usp4 – Ubiquitin carboxyl-terminal hydrolase 4, Danio rerio [E7EZD6]

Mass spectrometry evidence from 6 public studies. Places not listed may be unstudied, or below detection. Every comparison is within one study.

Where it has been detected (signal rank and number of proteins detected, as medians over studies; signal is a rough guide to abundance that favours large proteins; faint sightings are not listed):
  sperm: no. 670 of 4700 (1 study)
  PAC2 cells: no. 1500 of 6400 (1 study)
  larval trunk: no. 2500 of 5700 (1 study)
  embryo: no. 2500 of 5700 (2 studies, 1500 to 3500)
  ventricle: no. 2600 of 5000 (1 study)
  atrium: no. 2800 of 5300 (1 study)

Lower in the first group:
  day 28 (late stationary phase) vs day 4 (early exponential phase), in zebrafish PAC2 embryonic cell line cultured cells: 1.8-fold (n=3)
  day 18 (early stationary phase) vs day 7 (mid-exponential phase), in zebrafish PAC2 embryonic cell line cultured cells: 1.6-fold (n=3)